Homo sapiens Tubulin--tyrosine ligase (TTL)

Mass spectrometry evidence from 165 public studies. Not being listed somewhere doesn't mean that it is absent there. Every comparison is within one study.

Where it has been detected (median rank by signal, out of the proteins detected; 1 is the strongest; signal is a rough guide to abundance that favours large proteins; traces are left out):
- telencephalic organoids — #2300 of 5900 (1 study)
- pancreatic duct-like organoids — #2200 of 3900 (1 study)
- double-positive cells — #2900 of 5800 (1 study)
- MelJuSo cells — #3100 of 6700 (1 study)
- neurons — #2900 of 5800 (1 study)
- OV81.2 cells — #3300 of 7200 (1 study)
- melanoma cells — #3400 of 7400 (1 study)
- MIA PaCa-2 cells — #3400 of 7400 (2 studies, 2700 to 4100)
- cortical organoids — #3100 of 6100 (1 study)
- skin fibroblasts — #3500 of 7300 (2 studies, 3300 to 3700)
- HFFF-TERT fibroblasts (Homo sapiens with human cytomegalovirus) — #3100 of 5800 (1 study)
- NB1 cells — #3800 of 8300 (2 studies, 3000 to 4600)
- HCCLM3 cells — #3200 of 5800 (1 study)
- glioma stem cells — #3900 of 8500 (2 studies, 3000 to 4800)
- iPSC-derived neurons — #3700 of 7500 (4 studies, 910 to 5000)
- SK-MEL-28 cells — #4500 of 11000 (1 study)
- KM12 cells — #2800 of 4300 (1 study)
- SK-MEL-147 cells — #3900 of 8000 (1 study)
- Ewing sarcoma cells — #3800 of 7300 (1 study)
- OVCAR-8 cells — #3400 of 6000 (1 study)
- SK-MEL-239 cells — #3000 of 4700 (1 study)
- U2OS cells — #3900 of 7700 (4 studies, 2000 to 5000)
- 1321N1 cells — #4700 of 11000 (1 study)
- A549 cells — #4200 of 8600 (2 studies, 3500 to 4900)
- LM2 cells — #3900 of 7400 (1 study)
- D283 Med cells — #4500 of 9600 (1 study)
- LNCaP cells — #4400 of 8800 (1 study)
- MEG-01 cells — #4000 of 7300 (2 studies, 3800 to 4100)
- SW1463 cells — #4400 of 8600 (1 study)
- dermal fibroblasts — #4000 of 7100 (2 studies, 3900 to 4200)
- Huh7 cells — #4800 of 9800 (3 studies, 4700 to 6400)
- iPSC-derived astrocytes — #4000 of 6900 (3 studies, 580 to 4600)
- induced neurons — #4200 of 7600 (3 studies, 3500 to 4300)
- KM12L4a cells — #3600 of 5600 (1 study)
- neural progenitor cells — #3900 of 6500 (2 studies, 3800 to 4000)
- cerebral cortex — #3800 of 6100 (2 studies, 3300 to 4200)
- BE(2)-C cells — #4200 of 7400 (1 study)
- LS180 cells — #5100 of 11000 (1 study)
- renal proximal tubular epithelial cells (Homo sapiens with BK polyomavirus) — #3900 of 6400 (1 study)
- iPSC-derived astrocytes (Homo sapiens with JC polyomavirus) — #4300 of 7600 (1 study)
- renal proximal tubular epithelial cells — #4000 of 6400 (1 study)
- SUM159PT cells — #3800 of 6000 (2 studies, 3400 to 4300)
- MDA-MB-468 cells — #5200 of 11000 (1 study)
- HEK293 Flp-In cells — #4600 of 8400 (1 study)
- soleus muscle — #3800 of 5800 (1 study)
- NCI-H2030 cells — #4500 of 7900 (1 study)
- umbilical vein endothelial cells — #4000 of 6200 (2 studies, 3900 to 4100)
- medulloblastoma — #4600 of 8200 (1 study)
- cerebral organoids — #4400 of 7300 (2 studies, 4100 to 4600)
- HEK293T cells — #4500 of 7600 (10 studies, middle half 4200 to 4900)
- medulloblastoma tumor — #4700 of 8300 (1 study)
- LX-2 cells — #4400 of 7300 (2 studies, 4000 to 4800)
- HCT116 cells — #4700 of 8000 (4 studies, 2100 to 6800)
- induced pluripotent stem cells — #4700 of 8100 (3 studies, 4400 to 6000)
- prostate cancer cells — #5200 of 9600 (1 study)
- SK-MEL-2 cells — #4700 of 8000 (1 study)
- cancer cell lines — #4400 of 6900 (2 studies, 4300 to 4500)
- NCI-H660 cells — #5200 of 9500 (1 study)
- osteoblasts — #4500 of 7100 (1 study)
- cancer-associated fibroblasts — #4400 of 6700 (2 studies, 3800 to 4900)
- HAP1 cells — #4600 of 7600 (5 studies, 4000 to 5300)
- MDA-MB-231 cells — #4500 of 7000 (7 studies, 3200 to 5000)
- PC-3 cells — #4700 of 7600 (3 studies, 4300 to 4900)
- HEK293 cells — #4800 of 7900 (10 studies, middle half 4500 to 5000)
- fibroblasts (Homo sapiens with Murine respirovirus) — #4600 of 7300 (1 study)
- iPSC-derived neuronal cells — #4700 of 7600 (1 study)
- MAST109 cells — #5100 of 8700 (1 study)
- NALM-6 cells — #4900 of 8100 (1 study)
- RKO cells — #4500 of 6600 (2 studies, 4100 to 4900)
- mesenchymal stem cells — #4600 of 6900 (2 studies, 4000 to 5100)
- K562 cells — #4800 of 7700 (6 studies, 4400 to 5600)
- HepG2 cells — #5000 of 8200 (7 studies, 4800 to 6200)
- neural stem cells — #5100 of 8400 (2 studies, 4400 to 5700)
- white matter — #4600 of 6900 (1 study)
- fibroblasts — #4700 of 7300 (1 study)
- BT-549 cells — #4700 of 7200 (2 studies, 4600 to 4900)
- MFM223 and MDA-MB-231 cells — #4600 of 6900 (1 study)
- U-87 MG cells — #5000 of 7900 (2 studies, 4400 to 5500)
- osteosarcoma cells — #4700 of 7100 (1 study)
- hESC-derived organoids — #4700 of 7200 (1 study)
- KCNR cells — #5200 of 8700 (1 study)
- SW480 cells — #5200 of 8500 (3 studies, 4400 to 6000)
- H460 cells — #4600 of 6500 (1 study)
- bone marrow mesenchymal stem cells — #4700 of 7100 (1 study)
- A2780 cells — #4900 of 7300 (1 study)
- glioblastoma — #5200 of 8300 (2 studies, 3600 to 6700)
- Mast97 cells — #5300 of 8700 (1 study)
- iPSC-derived neural cells — #5200 of 8300 (1 study)
- SK-N-BE(2) cells — #5000 of 7600 (1 study)
- iPSC-derived dopaminergic neurons — #5500 of 8800 (1 study)
- giant cell tumor of bone cells — #4900 of 7000 (1 study)
- COR-L24 cells — #5400 of 8500 (1 study)
- Merkel cell carcinoma xenograft tumor (Homo sapiens with Mus musculus) — #6100 of 11000 (1 study)
- lymphoma cell lines — #5600 of 9100 (1 study)
- BLM cells — #5200 of 7700 (1 study)
- SH-SY5Y cells — #5400 of 8400 (7 studies, 3800 to 6700)
- PANC-1 cells — #5400 of 8200 (2 studies, 5000 to 5800)
- NCI-H1975 cells — #5300 of 7900 (1 study)
- kidney endothelial cells — #5600 of 8500 (1 study)
- HMy2.C1R cells — #5300 of 7700 (1 study)
- cardiac endothelial cells — #5600 of 8400 (1 study)
- lung endothelial cells — #5600 of 8500 (1 study)
- SW620 cells — #5400 of 7900 (1 study)
- endothelial colony forming cells — #5600 of 8300 (1 study)
- blood outgrowth endothelial cells — #5600 of 8300 (1 study)
- brain endothelial cells — #5700 of 8500 (1 study)
- lentoid bodies — #5800 of 8700 (1 study)
- LPS141 cells — #5700 of 8200 (1 study)
- aortic endothelial cells — #5800 of 8600 (1 study)
- PSN1 cells — #6000 of 8900 (1 study)
- SNU-C5 cells (Homo sapiens with Escherichia coli) — #6200 of 9100 (1 study)

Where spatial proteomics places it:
- cytosol — U2OS cells, HEK293 cells, SGBS preadipocytes, iNeurons

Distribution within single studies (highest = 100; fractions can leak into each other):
- pleura cancer cell lines 100, soft tissue cancer cell lines 76, skin cancer cell lines 63, autonomic ganglia cancer cell lines 61, down to esophagus cancer cell lines 32
- SK-N-AS cells 100, HEK293T cells 58, CAL-33 cells 32, Jurkat cells 24
- SK-MEL-147 cells 100, NCI-H2030 cells 73, SK-MEL-2 cells 69, NCI-H1975 cells 47, down to Jurkat cells 30
- MOLM-16 cells 100, K562 cells 42, NOMO-1 cells 22
- fractions of MDA-MB-231 cells: small extracellular vesicles 100, large extracellular vesicles 63, motile vesicles 36, blebbisomes 34

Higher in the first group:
- human A549-ACE2 cells | DZNep vs vehicle, SARS-CoV infected | 1.7× (n=4)
- 10-week cortical organoids differentiated from human induced pluripotent stem cells vs human induced pluripotent stem cells (UCLiOO017-A-1 line) | cortical organoids (IDMA medium) vs undifferentiated iPSCs | 6.3× (n=3)
- 10-week cortical organoids differentiated from human induced pluripotent stem cells vs human induced pluripotent stem cells (UCLiOO017-A-1 line) | cortical organoids (BrainPhys medium) vs undifferentiated iPSCs | 7.2× (n=3)
- H9 human embryonic stem cells differentiating into induced neurons by NGN2 induction | day 6 vs day 0 of neuronal differentiation | 1.6× (n=2)
- H9 human embryonic stem cells differentiating into induced neurons by NGN2 induction | day 8 vs day 0 of neuronal differentiation | 1.8× (n=2)
- H9 human embryonic stem cells differentiating into induced neurons by NGN2 induction | day 10 vs day 0 of neuronal differentiation | 1.9× (n=2)
- H9 human embryonic stem cells differentiating into induced neurons by NGN2 induction | day 12 vs day 0 of neuronal differentiation | 2.1× (n=2)
- human iPSC-derived cells carrying doxycycline-inducible NGN2, cultured feeder-free | day 7 of neuronal induction vs undifferentiated iPSCs | 2.3× (n=3)
- human iPSC-derived cells carrying doxycycline-inducible NGN2, cultured feeder-free | day 14 of neuronal induction vs undifferentiated iPSCs | 2.7× (n=3)
- human KOLF2.1J iPSCs differentiated into neurons in culture | day 10 of neuronal differentiation vs undifferentiated iPSCs | 2.1× (n=5)
- human KOLF2.1J iPSCs differentiated into neurons in culture | day 14 of neuronal differentiation vs undifferentiated iPSCs | 3× (n=5)
- human KOLF2.1J iPSCs differentiated into neurons in culture | day 21 of neuronal differentiation vs undifferentiated iPSCs | 3.6× (n=5)
- human KOLF2.1J iPSCs differentiated into neurons in culture | day 28 of neuronal differentiation vs undifferentiated iPSCs | 3.9× (n=5)
- early-stage non-small cell lung cancer tumours | large cell neuroendocrine carcinoma vs adenocarcinoma | 1.3× (n=10)
- primary human myotubes differentiated in culture from skeletal muscle myoblasts in serum-free medium | IGF1 supplementation vs none, day 10 of differentiation | 1.6× (n=4)
- human PC3 prostate cancer cells vs human RWPE-1 benign prostate epithelial cells | PC3 prostate cancer cells vs benign RWPE-1 cells, both in MEM | 2.2× (n=3)
- human SK-N-BE2 neuroblastoma cells | VZV infection (30 h) vs uninfected | quantified only in VZV 30 h (n=4)

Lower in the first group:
- CT5-3hTERT cancer-associated fibroblast spheroids | luminespib vs DMSO | 3× (n=3)
- cultured human cells | FBL knockdown vs scrambled control, 48 h | 1.6× (n=3)
- human HCT116 cells | indisulam (24 h) vs DMSO | 2.3× (n=6)
- human HEK293T cells | chronic heat stress 39 °C for 1 day vs 37 °C, wild type | 1.8× (n=3)
- human HEK293T cells | chronic heat stress 39 °C for 4 days vs 37 °C, wild type | 1.6× (n=3)
- human induced pluripotent stem cells 201B7 vs human dermal fibroblasts HDF1388 in culture | iPSC 201B7 vs parental dermal fibroblasts | 2× (n=3)
- human Ff-I01 iPSCs differentiated into hepatocyte-like cells in 2D culture | day 7 of differentiation vs day 0 iPSCs | 1.8× (n=3)
- human Ff-I01 iPSCs differentiated into hepatocyte-like cells in 2D culture | day 9 of differentiation vs day 0 iPSCs | 1.5× (n=3)
- human Ff-I01 iPSCs differentiated into hepatocyte-like cells in 2D culture | day 11 of differentiation vs day 0 iPSCs | 1.4× (n=3)
- human Ff-I01 iPSCs differentiated into hepatocyte-like cells in 2D culture | day 13 of differentiation vs day 0 iPSCs | 1.6× (n=3)
- human Ff-I01 iPSCs differentiated into hepatocyte-like cells in 2D culture | day 21 of differentiation vs day 0 iPSCs | 2× (n=3)
- human jejunal enteroids derived from adult stem cells | basal-out suspension culture vs Matrigel culture, both in differentiation medium for 6 days | 3.9× (n=4)
- human jejunal enteroids derived from adult stem cells | apical-out suspension culture vs Matrigel culture, both in differentiation medium for 6 days | 3.3× (n=4)
- human K029A melanoma cells | chronic BRAF-inhibitor resistant vs parental, both DMSO-treated | 1.6× (n=3)
- human LNCaP cells grown in charcoal-stripped serum medium | 10 nM R1881 vs ethanol vehicle | 1.5× (n=3)

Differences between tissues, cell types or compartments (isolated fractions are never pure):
- Homo sapiens | HLE cells vs PH5CH hepatocytes | 1.9× lower (n=3)
- extracellular vesicles from human MDA-MB-231 breast cancer cells | MoVes vs small EVs | 2.7× lower (n=3)
- Homo sapiens | hSYN1::dTomato+ neurons vs SOX2::EGFP+ progenitors at day 40 | 1.6× higher (n=3)